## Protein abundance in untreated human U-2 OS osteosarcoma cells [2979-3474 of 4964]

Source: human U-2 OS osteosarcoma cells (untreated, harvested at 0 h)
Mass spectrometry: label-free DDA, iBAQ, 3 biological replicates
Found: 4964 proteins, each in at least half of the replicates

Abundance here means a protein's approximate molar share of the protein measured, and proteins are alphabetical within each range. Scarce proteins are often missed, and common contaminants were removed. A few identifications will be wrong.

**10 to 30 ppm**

| gene | name |
| --- | --- |
| AAMP | Angio-associated migratory cell protein |
| AARS2 | Alanine--tRNA ligase, mitochondrial |
| ABCB7 | Iron-sulfur clusters transporter ABCB7, mitochondrial |
| ABCF3 | ATP-binding cassette sub-family F member 3 |
| ACADS | Short-chain specific acyl-CoA dehydrogenase, mitochondrial |
| ACSL1 | Long-chain-fatty-acid--CoA ligase 1 |
| ADNP | Activity-dependent neuroprotector homeobox protein |
| AFDN | Afadin |
| AGFG1 | Arf-GAP domain and FG repeat-containing protein 1 |
| AHCTF1 | Protein ELYS |
| AIDA | Axin interactor, dorsalization-associated protein |
| AK6 | Adenylate kinase isoenzyme 6 |
| AKAP1 | A-kinase anchor protein 1, mitochondrial |
| AKAP8L | A-kinase anchor protein 8-like |
| APIP | Methylthioribulose-1-phosphate dehydratase |
| APPL1 | DCC-interacting protein 13-alpha |
| ARID1A | AT-rich interactive domain-containing protein 1A |
| ARMCX3 | Armadillo repeat-containing X-linked protein 3 |
| ARPIN | Arpin |
| ATG5 | Autophagy protein 5 |
| ATPAF2 | ATP synthase mitochondrial F1 complex assembly factor 2 |
| BABAM1 | BRISC and BRCA1-A complex member 1 |
| BABAM2 | BRISC and BRCA1-A complex member 2 |
| BCKDHA | 2-oxoisovalerate dehydrogenase subunit alpha, mitochondrial |
| BCL10 | B-cell lymphoma/leukemia 10 |
| BCL2L1 | Bcl-2-like protein 1 |
| BCL7C | B-cell CLL/lymphoma 7 protein family member C |
| BRD4 | Bromodomain-containing protein 4 |
| BRI3BP | BRI3-binding protein |
| C5orf24 | UPF0461 protein C5orf24 |
| C9orf78 | Splicing factor C9orf78 |
| CAB39 | Calcium-binding protein 39 |
| CADM1 | Cell adhesion molecule 1 |
| CALCOCO2 | Calcium-binding and coiled-coil domain-containing protein 2 |
| CAP2 | Adenylyl cyclase-associated protein 2 |
| CBR4 | 3-oxoacyl-[acyl-carrier-protein] reductase |
| CCDC134 | Coiled-coil domain-containing protein 134 |
| CCDC22 | Coiled-coil domain-containing protein 22 |
| CCDC25 | Coiled-coil domain-containing protein 25 |
| CCDC90B | Coiled-coil domain-containing protein 90B, mitochondrial |
| CCDC97 | Coiled-coil domain-containing protein 97 |
| CCNK | Cyclin-K |
| CCNY | Cyclin-Y |
| CCZ1/CCZ1B | Vacuolar fusion protein CCZ1 homolog |
| CD109 | CD109 antigen |
| CDC42EP4 | Cdc42 effector protein 4 |
| CDCA3 | Cell division cycle-associated protein 3 |
| CHCHD5 | Coiled-coil-helix-coiled-coil-helix domain-containing protein 5 |
| CHID1 | Chitinase domain-containing protein 1 |
| CHTF8 | Chromosome transmission fidelity protein 8 homolog |
| CLASP1 | CLIP-associating protein 1 |
| CLN3 | Battenin |
| CLPB | Mitochondrial disaggregase |
| COMMD5 | COMM domain-containing protein 5 |
| COPG2 | Coatomer subunit gamma-2 |
| CRNKL1 | Crooked neck-like protein 1 |
| CRYGS | Gamma-crystallin S |
| CSRP2 | Cysteine and glycine-rich protein 2 |
| CTR9 | RNA polymerase-associated protein CTR9 homolog |
| CUL4B | Cullin-4B |
| DBR1 | Lariat debranching enzyme |
| DCK | Deoxycytidine kinase |
| DCP1A | mRNA-decapping enzyme 1A |
| DDAH1 | N(G),N(G)-dimethylarginine dimethylaminohydrolase 1 |
| DDX55 | ATP-dependent RNA helicase DDX55 |
| DGAT1 | Diacylglycerol O-acyltransferase 1 |
| DHX29 | ATP-dependent RNA helicase DHX29 |
| DHX37 | Probable ATP-dependent RNA helicase DHX37 |
| DHX8 | ATP-dependent RNA helicase DHX8 |
| DNAJB5 | DnaJ homolog subfamily B member 5 |
| DNAJC13 | DnaJ homolog subfamily C member 13 |
| DOCK7 | Dedicator of cytokinesis protein 7 |
| DSCC1 | Sister chromatid cohesion protein DCC1 |
| ECPAS | Proteasome adapter and scaffold protein ECM29 |
| EDC3 | Enhancer of mRNA-decapping protein 3 |
| EEA1 | Early endosome antigen 1 |
| ERAL1 | GTPase Era, mitochondrial |
| ERI1 | 3'-5' exoribonuclease 1 |
| ERI3 | ERI1 exoribonuclease 3 |
| ESYT2 | Extended synaptotagmin-2 |
| EXOC3 | Exocyst complex component 3 |
| EXOC4 | Exocyst complex component 4 |
| EXOC5 | Exocyst complex component 5 |
| EXT2 | Exostosin-2 |
| FAF1 | FAS-associated factor 1 |
| FAM114A1 | Protein NOXP20 |
| FAM91A1 | Protein FAM91A1 |
| FBXL6 | F-box/LRR-repeat protein 6 |
| FBXO7 | F-box only protein 7 |
| FCF1 | rRNA-processing protein FCF1 homolog |
| FDX1 | Adrenodoxin, mitochondrial |
| FHOD1 | FH1/FH2 domain-containing protein 1 |
| FKBP14 | Peptidyl-prolyl cis-trans isomerase FKBP14 |
| FN1 | Fibronectin |
| FNDC3A | Fibronectin type-III domain-containing protein 3A |
| FRMD8 | FERM domain-containing protein 8 |
| FSTL1 | Follistatin-related protein 1 |
| FYTTD1 | UAP56-interacting factor |
| GAMT | Guanidinoacetate N-methyltransferase |
| GATAD2A | Transcriptional repressor p66-alpha |
| GCDH | Glutaryl-CoA dehydrogenase, mitochondrial |
| GCLC | Glutamate--cysteine ligase catalytic subunit |
| GGA1 | ADP-ribosylation factor-binding protein GGA1 |
| GGT5 | Glutathione hydrolase 5 proenzyme |
| GINS1 | DNA replication complex GINS protein PSF1 |
| GM2A | Ganglioside GM2 activator |
| GNL2 | Nucleolar GTP-binding protein 2 |
| GOLGB1 | Golgin subfamily B member 1 |
| GOLM1 | Golgi membrane protein 1 |
| GPAT3 | Glycerol-3-phosphate acyltransferase 3 |
| GPC6 | Glypican-6 |
| GPT2 | Alanine aminotransferase 2 |
| GSS | Glutathione synthetase |
| GTF2B | Transcription initiation factor IIB |
| GTF2E2 | Transcription initiation factor IIE subunit beta |
| H6PD | GDH/6PGL endoplasmic bifunctional protein |
| HAGH | Hydroxyacylglutathione hydrolase, mitochondrial |
| HAX1 | HCLS1-associated protein X-1 |
| HBS1L | HBS1-like protein |
| HCCS | Holocytochrome c-type synthase |
| HLA-B | HLA class I histocompatibility antigen, B alpha chain |
| HMG20A | High mobility group protein 20A |
| HPF1 | Histone PARylation factor 1 |
| HRAS | GTPase HRas |
| IDE | Insulin-degrading enzyme |
| IGF2BP3 | Insulin-like growth factor 2 mRNA-binding protein 3 |
| IMPDH1 | Inosine-5'-monophosphate dehydrogenase 1 |
| INCENP | Inner centromere protein |
| ITGA6 | Integrin alpha-6 |
| KCT2 | Keratinocyte-associated transmembrane protein 2 |
| KDELR2 | ER lumen protein-retaining receptor 2 |
| KDM2A | Lysine-specific demethylase 2A |
| LARP7 | La-related protein 7 |
| LARS2 | Leucine--tRNA ligase, mitochondrial |
| LCLAT1 | Lysocardiolipin acyltransferase 1 |
| LEO1 | RNA polymerase-associated protein LEO1 |
| LMCD1 | LIM and cysteine-rich domains protein 1 |
| LNPEP | Leucyl-cystinyl aminopeptidase |
| LNPK | Endoplasmic reticulum junction formation protein lunapark |
| MAD2L1 | Mitotic spindle assembly checkpoint protein MAD2A |
| MAIP1 | m-AAA protease-interacting protein 1, mitochondrial |
| MAP1B | Microtubule-associated protein 1B |
| MAP1S | Microtubule-associated protein 1S |
| MAP7D1 | MAP7 domain-containing protein 1 |
| MAPK3 | Mitogen-activated protein kinase 3 |
| MAPK8 | Mitogen-activated protein kinase 8 |
| MCCC1 | Methylcrotonoyl-CoA carboxylase subunit alpha, mitochondrial |
| MEAK7 | MTOR-associated protein MEAK7 |
| MED4 | Mediator of RNA polymerase II transcription subunit 4 |
| MED8 | Mediator of RNA polymerase II transcription subunit 8 |
| MEN1 | Menin |
| MEPCE | 7SK snRNA methylphosphate capping enzyme |
| MICALL2 | MICAL-like protein 2 |
| MINPP1 | Multiple inositol polyphosphate phosphatase 1 |
| MLH1 | DNA mismatch repair protein Mlh1 |
| MMP14 | Matrix metalloproteinase-14 |
| MNAT1 | CDK-activating kinase assembly factor MAT1 |
| MRC2 | C-type mannose receptor 2 |
| MRPL51 | Large ribosomal subunit protein mL51 |
| MT-ATP8 | ATP synthase F(0) complex subunit 8 |
| MT-ND4 | NADH-ubiquinone oxidoreductase chain 4 |
| MTERF3 | Transcription termination factor 3, mitochondrial |
| NAB2 | NGFI-A-binding protein 2 |
| NCBP2 | Nuclear cap-binding protein subunit 2 |
| NCS1 | Neuronal calcium sensor 1 |
| NDUFAF7 | Protein arginine methyltransferase NDUFAF7, mitochondrial |
| NEPRO | Nucleolus and neural progenitor protein |
| NIPSNAP3A | Protein NipSnap homolog 3A |
| NIT1 | Deaminated glutathione amidase |
| NMD3 | 60S ribosomal export protein NMD3 |
| NRF1 | Nuclear respiratory factor 1 |
| NT5C2 | Cytosolic purine 5'-nucleotidase |
| NTMT1 | N-terminal Xaa-Pro-Lys N-methyltransferase 1 |
| NUBP1 | Cytosolic Fe-S cluster assembly factor NUBP1 |
| NUDT9 | ADP-ribose pyrophosphatase, mitochondrial |
| OSBP | Oxysterol-binding protein 1 |
| OSBPL10 | Oxysterol-binding protein-related protein 10 |
| OVCA2 | Esterase OVCA2 |
| P3H4 | Endoplasmic reticulum protein SC65 |
| PAIP2 | Polyadenylate-binding protein-interacting protein 2 |
| PAK1 | Serine/threonine-protein kinase PAK 1 |
| PAK1IP1 | p21-activated protein kinase-interacting protein 1 |
| PAK4 | Serine/threonine-protein kinase PAK 4 |
| PAPSS2 | Bifunctional 3'-phosphoadenosine 5'-phosphosulfate synthase 2 |
| PARD3 | Partitioning defective 3 homolog |
| PARL | Presenilin-associated rhomboid-like protein, mitochondrial |
| PC | Pyruvate carboxylase, mitochondrial |
| PDXDC1 | Pyridoxal-dependent decarboxylase domain-containing protein 1 |
| PEX19 | Peroxisomal biogenesis factor 19 |
| PFDN4 | Prefoldin subunit 4 |
| PHAX | Phosphorylated adapter RNA export protein |
| PIH1D1 | PIH1 domain-containing protein 1 |
| PITRM1 | Presequence protease, mitochondrial |
| PLCB3 | 1-phosphatidylinositol 4,5-bisphosphate phosphodiesterase beta-3 |
| POGLUT1 | Protein O-glucosyltransferase 1 |
| POLA2 | DNA polymerase alpha subunit B |
| POLR1B | DNA-directed RNA polymerase I subunit RPA2 |
| POLR3C | DNA-directed RNA polymerase III subunit RPC3 |
| POLRMT | DNA-directed RNA polymerase, mitochondrial |
| POM121C/POM121 | Nuclear envelope pore membrane protein POM 121C |
| POP4 | Ribonuclease P protein subunit p29 |
| POP5 | Ribonuclease P/MRP protein subunit POP5 |
| POP7 | Ribonuclease P protein subunit p20 |
| PPIL3 | Peptidyl-prolyl cis-trans isomerase-like 3 |
| PPOX | Protoporphyrinogen oxidase |
| PPP2R5C | Serine/threonine-protein phosphatase 2A 56 kDa regulatory subunit gamma isoform |
| PPP4R3A | Serine/threonine-protein phosphatase 4 regulatory subunit 3A |
| PPP5C | Serine/threonine-protein phosphatase 5 |
| PPP6R3 | Serine/threonine-protein phosphatase 6 regulatory subunit 3 |
| PPWD1 | Peptidylprolyl isomerase domain and WD repeat-containing protein 1 |
| PREP | Prolyl endopeptidase |
| PRKAB1 | 5'-AMP-activated protein kinase subunit beta-1 |
| PRPF18 | Pre-mRNA-splicing factor 18 |
| PSME4 | Proteasome activator complex subunit 4 |
| PSMG1 | Proteasome assembly chaperone 1 |
| PTK2 | Focal adhesion kinase 1 |
| PTP4A1 | Protein tyrosine phosphatase type IVA 1 |
| PTPN2 | Tyrosine-protein phosphatase non-receptor type 2 |
| PUM1 | Pumilio homolog 1 |
| PXN | Paxillin |
| QTRT2 | Queuine tRNA-ribosyltransferase accessory subunit 2 |
| RAB11FIP5 | Rab11 family-interacting protein 5 |
| RAB3B | Ras-related protein Rab-3B |
| RBFA/FBXO33 | Putative ribosome-binding factor A, mitochondrial |
| RBM26 | RNA-binding protein 26 |
| RBM28 | RNA-binding protein 28 |
| RCE1 | CAAX prenyl protease 2 |
| RECQL4 | ATP-dependent DNA helicase Q4 |
| RETREG3 | Reticulophagy regulator 3 |
| REXO4 | RNA exonuclease 4 |
| RIF1 | Telomere-associated protein RIF1 |
| RIMOC1 | RAB7A-interacting MON1-CCZ1 complex subunit 1 |
| RMDN3 | Regulator of microtubule dynamics protein 3 |
| RMND1 | Required for meiotic nuclear division protein 1 homolog |
| RNASEH2A | Ribonuclease H2 subunit A |
| RNF20 | E3 ubiquitin-protein ligase BRE1A |
| RNF40 | E3 ubiquitin-protein ligase BRE1B |
| RPF1 | Ribosome production factor 1 |
| RPP38 | Ribonuclease P protein subunit p38 |
| RSF1 | Remodeling and spacing factor 1 |
| RWDD1 | RWD domain-containing protein 1 |
| SCD | Stearoyl-CoA desaturase |
| SDSL | Serine dehydratase-like |
| SEC16A | Protein transport protein Sec16A |
| SELENOM | Selenoprotein M |
| SENP3 | Sentrin-specific protease 3 |
| SEPTIN6 | Septin-6 |
| SERPINE1 | Plasminogen activator inhibitor 1 |
| SGF29 | SAGA-associated factor 29 |
| SHCBP1 | SHC SH2 domain-binding protein 1 |
| SIRPA/SIRPB1 | Tyrosine-protein phosphatase non-receptor type substrate 1 |
| SKIC2 | Superkiller complex protein 2 |
| SLC1A4 | Neutral amino acid transporter A |
| SLC25A4 | ADP/ATP translocase 1 |
| SLC7A1 | High affinity cationic amino acid transporter 1 |
| SNAPIN | SNARE-associated protein Snapin |
| SNRNP27 | U4/U6.U5 small nuclear ribonucleoprotein 27 kDa protein |
| SNX17 | Sorting nexin-17 |
| SP1 | Transcription factor Sp1 |
| SPANXB1 | Sperm protein associated with the nucleus on the X chromosome B1 |
| SPC25 | Kinetochore protein Spc25 |
| SPG21 | Maspardin |
| SPIN1 | Spindlin-1 |
| SPTLC2 | Serine palmitoyltransferase 2 |
| STK4 | Serine/threonine-protein kinase 4 |
| SULT1A1/SULT1A2 | Sulfotransferase 1A1 |
| SUPV3L1 | ATP-dependent RNA helicase SUPV3L1, mitochondrial |
| SYF2 | Pre-mRNA-splicing factor SYF2 |
| TBCD | Tubulin-specific chaperone D |
| TBCE | Tubulin-specific chaperone E |
| TFIP11 | Tuftelin-interacting protein 11 |
| THOC1 | THO complex subunit 1 |
| TIMM29 | Mitochondrial import inner membrane translocase subunit Tim29 |
| TMEM127 | Transmembrane protein 127 |
| TMEM192 | Transmembrane protein 192 |
| TMEM223 | Transmembrane protein 223 |
| TMEM263 | Transmembrane protein 263 |
| TMEM41A | Transmembrane protein 41A |
| TOR1A | Torsin-1A |
| TOR1B | Torsin-1B |
| TRIM56 | E3 ubiquitin-protein ligase TRIM56 |
| TRNT1 | CCA tRNA nucleotidyltransferase 1, mitochondrial |
| TRUB2 | Pseudouridylate synthase TRUB2, mitochondrial |
| TSPAN6 | Tetraspanin-6 |
| UBE2O | (E3-independent) E2 ubiquitin-conjugating enzyme |
| UBE4B | Ubiquitin conjugation factor E4 B |
| UBFD1 | Ubiquitin domain-containing protein UBFD1 |
| URI1 | Unconventional prefoldin RPB5 interactor 1 |
| USP11 | Ubiquitin carboxyl-terminal hydrolase 11 |
| USP15 | Ubiquitin carboxyl-terminal hydrolase 15 |
| USP9X | Ubiquitin carboxyl-terminal hydrolase 9X |
| VARS2 | Valine--tRNA ligase, mitochondrial |
| VPS26C | Vacuolar protein sorting-associated protein 26C |
| VPS37B | Vacuolar protein sorting-associated protein 37B |
| WDR26 | WD repeat-containing protein 26 |
| WDR4 | tRNA (guanine-N(7)-)-methyltransferase non-catalytic subunit WDR4 |
| WIPI2 | WD repeat domain phosphoinositide-interacting protein 2 |
| YTHDC1 | YTH domain-containing protein 1 |
| ZC3HAV1L | Zinc finger CCCH-type antiviral protein 1-like |
| ZCCHC8 | Zinc finger CCHC domain-containing protein 8 |
| ZCRB1 | Zinc finger CCHC-type and RNA-binding motif-containing protein 1 |
| ZNF148 | Zinc finger protein 148 |
| ZNF316 | Zinc finger protein 316 |
| ZWILCH | Protein zwilch homolog |

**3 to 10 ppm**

| gene name | protein |
| --- | --- |
| AAK1 | AP2-associated protein kinase 1 |
| ABT1 | Activator of basal transcription 1 |
| ACSS3 | Acyl-CoA synthetase short-chain family member 3, mitochondrial |
| AGA | N(4)-(beta-N-acetylglucosaminyl)-L-asparaginase |
| ALG10B/ALG10 | Dol-P-Glc:Glc(2)Man(9)GlcNAc(2)-PP-Dol alpha-1,2-glucosyltransferase |
| AP3S1 | AP-3 complex subunit sigma-1 |
| ARGLU1 | Arginine and glutamate-rich protein 1 |
| ARVCF | Splicing regulator ARVCF |
| ASPSCR1 | Tether containing UBX domain for GLUT4 |
| ATG4B | Cysteine protease ATG4B |
| B3GLCT | Beta-1,3-glucosyltransferase |
| BCL7B | B-cell CLL/lymphoma 7 protein family member B |
| BOLA3 | BolA-like protein 3 |
| CANT1 | Soluble calcium-activated nucleotidase 1 |
| CARD19 | Caspase recruitment domain-containing protein 19 |
| CASP4 | Caspase-4 |
| CBX8 | Chromobox protein homolog 8 |
| CCDC137 | Coiled-coil domain-containing protein 137 |
| CCNT1 | Cyclin-T1 |
| CD46 | Membrane cofactor protein |
| CDC42EP1 | Cdc42 effector protein 1 |
| CDK4 | Cyclin-dependent kinase 4 |
| CENPB | Major centromere autoantigen B |
| CHCHD6 | MICOS complex subunit MIC25 |
| CIP2A | Protein CIP2A |
| CLCC1 | Chloride channel CLIC-like protein 1 |
| CNOT11 | CCR4-NOT transcription complex subunit 11 |
| COG1 | Conserved oligomeric Golgi complex subunit 1 |
| COMMD10 | COMM domain-containing protein 10 |
| COMMD7 | COMM domain-containing protein 7 |
| COX15 | Heme A synthase COX15 |
| CPNE1 | Copine-1 |
| CPPED1 | Serine/threonine-protein phosphatase CPPED1 |
| CPT2 | Carnitine O-palmitoyltransferase 2, mitochondrial |
| CRELD1 | Protein disulfide isomerase CRELD1 |
| CSNK1D | Casein kinase I isoform delta |
| CSPG4 | Chondroitin sulfate proteoglycan 4 |
| CWC22 | Pre-mRNA-splicing factor CWC22 homolog |
| CYP20A1 | Cytochrome P450 20A1 |
| DAPK3 | Death-associated protein kinase 3 |
| DCPS | m7GpppX diphosphatase |
| DDX19A | ATP-dependent RNA helicase DDX19A |
| DDX51 | ATP-dependent RNA helicase DDX51 |
| DGUOK | Deoxyguanosine kinase, mitochondrial |
| DHX38 | Pre-mRNA-splicing factor ATP-dependent RNA helicase PRP16 |
| DHX40 | Probable ATP-dependent RNA helicase DHX40 |
| DRG2 | Developmentally-regulated GTP-binding protein 2 |
| DSP | Desmoplakin |
| DST | Dystonin |
| ELP3 | Elongator complex protein 3 |
| EMSY | BRCA2-interacting transcriptional repressor EMSY |
| FAAP100 | Fanconi anemia core complex-associated protein 100 |
| FANCD2 | Fanconi anemia group D2 protein |
| FAS | Tumor necrosis factor receptor superfamily member 6 |
| FNDC3B | Fibronectin type III domain-containing protein 3B |
| FUCA2 | Plasma alpha-L-fucosidase |
| FXR2 | RNA-binding protein FXR2 |
| GABPA | GA-binding protein alpha chain |
| GALK1 | Galactokinase |
| GALNS | N-acetylgalactosamine-6-sulfatase |
| GBP1 | Guanylate-binding protein 1 |
| GNA12 | Guanine nucleotide-binding protein subunit alpha-12 |
| GPN1 | GPN-loop GTPase 1 |
| GRID1 | Glutamate receptor ionotropic, delta-1 |
| GSK3A | Glycogen synthase kinase-3 alpha |
| GUK1 | Guanylate kinase |
| GUSB | Beta-glucuronidase |
| HTATSF1 | 17S U2 SnRNP complex component HTATSF1 |
| IFI30 | Gamma-interferon-inducible lysosomal thiol reductase |
| IFRD1 | Interferon-related developmental regulator 1 |
| IFT27 | Intraflagellar transport protein 27 homolog |
| IGSF8 | Immunoglobulin superfamily member 8 |
| INTS10 | Integrator complex subunit 10 |
| IPO8 | Importin-8 |
| IQGAP2 | Ras GTPase-activating-like protein IQGAP2 |
| ISCA2 | Iron-sulfur cluster assembly 2 homolog, mitochondrial |
| KDSR | 3-ketodihydrosphingosine reductase |
| LAMB1 | Laminin subunit beta-1 |
| LGALS8 | Galectin-8 |
| LGMN | Legumain |
| LRRC20 | Leucine-rich repeat-containing protein 20 |
| MACF1 | Microtubule-actin cross-linking factor 1, isoforms 1/2/3/4/5 |
| MAN1B1 | Endoplasmic reticulum mannosyl-oligosaccharide 1,2-alpha-mannosidase |
| MAN2A1 | Alpha-mannosidase 2 |
| MAOA | Amine oxidase [flavin-containing] A |
| MAP2K2 | Dual specificity mitogen-activated protein kinase kinase 2 |
| MED17 | Mediator of RNA polymerase II transcription subunit 17 |
| MED18 | Mediator of RNA polymerase II transcription subunit 18 |
| MED23 | Mediator of RNA polymerase II transcription subunit 23 |
| MED27 | Mediator of RNA polymerase II transcription subunit 27 |
| MED30 | Mediator of RNA polymerase II transcription subunit 30 |
| MFN1 | Mitofusin-1 |
| MFSD10 | Major facilitator superfamily domain-containing protein 10 |
| MOCS2 | Molybdopterin synthase catalytic subunit |
| MPI | Mannose-6-phosphate isomerase |
| MRPL30 | Large ribosomal subunit protein uL30m |
| MYL6B | Myosin light chain 6B |
| MYO1D | Unconventional myosin-Id |
| MYO6 | Unconventional myosin-VI |
| NAF1 | H/ACA ribonucleoprotein complex non-core subunit NAF1 |
| NAPG | Gamma-soluble NSF attachment protein |
| NCDN | Neurochondrin |
| NCOR2 | Nuclear receptor corepressor 2 |
| NDC80 | Kinetochore protein NDC80 homolog |
| NDN | Necdin |
| NHLRC2 | NHL repeat-containing protein 2 |
| NUCKS1 | Nuclear ubiquitous casein and cyclin-dependent kinase substrate 1 |
| NUDCD3 | NudC domain-containing protein 3 |
| OGFOD1 | Prolyl 3-hydroxylase OGFOD1 |
| OPA3 | Optic atrophy 3 protein |
| ORC3 | Origin recognition complex subunit 3 |
| OSBPL9 | Oxysterol-binding protein-related protein 9 |
| OTUD6B | Deubiquitinase OTUD6B |
| OXSM | 3-oxoacyl-[acyl-carrier-protein] synthase, mitochondrial |
| PARP2 | Poly [ADP-ribose] polymerase 2 |
| PBRM1 | Protein polybromo-1 |
| PCCB | Propionyl-CoA carboxylase beta chain, mitochondrial |
| PDLIM2 | PDZ and LIM domain protein 2 |
| PEX3 | Peroxisomal biogenesis factor 3 |
| PIP4K2C | Phosphatidylinositol 5-phosphate 4-kinase type-2 gamma |
| PITPNA | Phosphatidylinositol transfer protein alpha isoform |
| PLD3 | 5'-3' exonuclease PLD3 |
| PLSCR1 | Phospholipid scramblase 1 |
| PLSCR3 | Phospholipid scramblase 3 |
| PNPLA6 | Patatin-like phospholipase domain-containing protein 6 |
| PPIL2 | RING-type E3 ubiquitin-protein ligase PPIL2 |
| PPP3R1 | Calcineurin subunit B type 1 |
| PRKAA1 | 5'-AMP-activated protein kinase catalytic subunit alpha-1 |
| PRP4K | Serine/threonine-protein kinase PRP4 homolog |
| PRR3 | Proline-rich protein 3 |
| PTPRF | Receptor-type tyrosine-protein phosphatase F |
| Q6ZSR9 | Uncharacterized protein FLJ45252 |
| QRSL1 | Glutamyl-tRNA(Gln) amidotransferase subunit A, mitochondrial |
| RAB2B | Ras-related protein Rab-2B |
| RAB3GAP1 | Rab3 GTPase-activating protein catalytic subunit |
| RAB3GAP2 | Rab3 GTPase-activating protein non-catalytic subunit |
| RAI14 | Ankycorbin |
| RBM12B | RNA-binding protein 12B |
| RBM5 | RNA-binding protein 5 |
| RBMXL1 | RNA binding motif protein, X-linked-like-1 |
| RHOF | Rho-related GTP-binding protein RhoF |
| RNF25 | E3 ubiquitin-protein ligase RNF25 |
| RNF7 | RING-box protein 2 |
| RO60 | RNA-binding protein RO60 |
| RRM1 | Ribonucleoside-diphosphate reductase large subunit |
| S100A4 | Protein S100-A4 |
| SAAL1 | Protein SAAL1 |
| SAP130 | Histone deacetylase complex subunit SAP130 |
| SCAF8 | SR-related and CTD-associated factor 8 |
| SCO1 | Protein SCO1 homolog, mitochondrial |
| SCYL1 | N-terminal kinase-like protein |
| SEC24B | Protein transport protein Sec24B |
| SEPTIN5 | Septin-5 |
| SFXN4 | Sideroflexin-4 |
| SLC25A15 | Mitochondrial ornithine transporter 1 |
| SLC27A1 | Long-chain fatty acid transport protein 1 |
| SMARCAD1 | SWI/SNF-related matrix-associated actin-dependent regulator of chromatin subfamily A containing DEAD/H box 1 |
| SMARCD1 | SWI/SNF-related matrix-associated actin-dependent regulator of chromatin subfamily D member 1 |
| SMIM12 | Small integral membrane protein 12 |
| SMYD5 | Protein-lysine N-trimethyltransferase SMYD5 |
| SNIP1 | Smad nuclear-interacting protein 1 |
| SPECC1L | Cytospin-A |
| SRA1 | Steroid receptor RNA activator 1 |
| STK26 | Serine/threonine-protein kinase 26 |
| STX18 | Syntaxin-18 |
| STXBP4 | Syntaxin-binding protein 4 |
| SURF1 | Surfeit locus protein 1 |
| SUZ12 | Polycomb protein SUZ12 |
| SYAP1 | Synapse-associated protein 1 |
| TAB1 | TGF-beta-activated kinase 1 and MAP3K7-binding protein 1 |
| THOC7 | THO complex subunit 7 |
| THOP1 | Thimet oligopeptidase |
| TIA1 | Cytotoxic granule associated RNA binding protein TIA1 |
| TMEM209 | Transmembrane protein 209 |
| TMEM9 | Proton-transporting V-type ATPase complex assembly regulator TMEM9 |
| TOLLIP | Toll-interacting protein |
| TRIM27 | Zinc finger protein RFP |
| TRIM33 | E3 ubiquitin-protein ligase TRIM33 |
| TTC1 | Tetratricopeptide repeat protein 1 |
| UBE2V2 | Ubiquitin-conjugating enzyme E2 variant 2 |
| UBR4 | E3 ubiquitin-protein ligase UBR4 |
| UPP1 | Uridine phosphorylase 1 |
| UXT | Protein UXT |
| VIRMA | Protein virilizer homolog |
| VPS4A | Vacuolar protein sorting-associated protein 4A |
| WAC | WW domain-containing adapter protein with coiled-coil |
| WAPL | Wings apart-like protein homolog |
| WFS1 | Wolframin |
| WLS | Protein wntless homolog |
| YEATS4 | YEATS domain-containing protein 4 |
| YIPF3 | Protein YIPF3 |
| ZFP36L1 | mRNA decay activator protein ZFP36L1 |